Dmel\CG3270 – FAD-dependent oxidoreductase domain-containing protein 1 in Drosophila melanogaster

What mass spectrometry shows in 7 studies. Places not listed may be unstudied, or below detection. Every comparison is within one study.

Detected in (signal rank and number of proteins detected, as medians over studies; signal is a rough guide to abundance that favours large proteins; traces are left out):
- whole body — rank 1200 of 4300 (2 studies, 950 to 1400)
- male accessory gland — rank 920 of 1500 (1 study)
- head — rank 1700 of 5100 (2 studies, 1700 to 1800)
- prepupa — rank 2100 of 6900 (1 study)
- larva — rank 1900 of 5100 (2 studies, 1300 to 2500)

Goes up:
- P. entomophila infection (16 h) vs uninfected — dissected guts of adult female Drosophila melanogaster — 1.8-fold (n=5)
- Lsp2 knockdown vs control — Drosophila melanogaster prepupae — 1.6-fold (n=6)